# Equus caballus LOXL3 (Lysyl oxidase homolog)

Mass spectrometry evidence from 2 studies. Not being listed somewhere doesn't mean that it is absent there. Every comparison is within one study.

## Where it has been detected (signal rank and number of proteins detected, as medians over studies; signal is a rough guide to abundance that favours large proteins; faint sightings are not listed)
articular cartilage — rank 580 of 3000 (1 study)
superficial digital flexor tendon — rank 2800 of 4600 (1 study)
deep digital flexor tendon — rank 2600 of 3900 (1 study)